Elongation factor 2 (EEF2), Macaca mulatta

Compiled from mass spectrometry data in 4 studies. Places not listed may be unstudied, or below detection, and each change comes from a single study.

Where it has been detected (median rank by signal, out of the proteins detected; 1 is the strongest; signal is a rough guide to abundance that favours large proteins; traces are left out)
pancreas: rank 43 of 5300 (1 study)
spleen: rank 87 of 6400 (1 study)
duodenum: rank 85 of 5900 (1 study)
stomach: rank 110 of 6600 (1 study)
pituitary gland: rank 120 of 7200 (1 study)
thymus: rank 120 of 6800 (1 study)
ileocecum: rank 130 of 5300 (1 study)
adrenal gland: rank 160 of 7100 (1 study)
cecum: rank 160 of 6500 (1 study)
ovary: rank 130 of 4400 (1 study)
fallopian tube: rank 170 of 6400 (1 study)
facial skin: rank 140 of 3400 (1 study)
skin of back: rank 210 of 5300 (1 study)
liver: rank 220 of 4900 (1 study)
aortic arch: rank 290 of 4800 (1 study)
lung: rank 330 of 6200 (1 study)
heart: rank 240 of 3300 (1 study)
thyroid gland: rank 310 of 5000 (1 study)
kidney: rank 340 of 5900 (1 study)
uterus: rank 310 of 4800 (1 study)
frontal pole: rank 360 of 6000 (1 study)
femoral artery: rank 280 of 3500 (1 study)
skeletal muscle: rank 230 of 2000 (1 study)
carotid artery: rank 370 of 4500 (1 study)
supramarginal gyrus: rank 480 of 6200 (1 study)
hippocampus: rank 510 of 5800 (1 study)
superior temporal gyrus: rank 600 of 6000 (1 study)
hypothalamus: rank 630 of 6100 (1 study)
femoral vein: rank 500 of 3300 (1 study)
seminal plasma: rank 380 of 1600 (1 study)
primary visual cortex: rank 430 of 1200 (1 study)
entorhinal cortex: rank 450 of 1300 (1 study)
dorsolateral prefrontal cortex: rank 570 of 1100 (1 study)

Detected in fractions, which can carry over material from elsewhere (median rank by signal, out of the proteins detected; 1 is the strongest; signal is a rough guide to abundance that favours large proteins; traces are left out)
amniotic fluid, depleted of abundant proteins: rank 310 of 1300 (1 study)

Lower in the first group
albumin-depleted amniotic fluid from pregnant rhesus macaques; gestation day 135 vs day 110: 1.5x (n=7)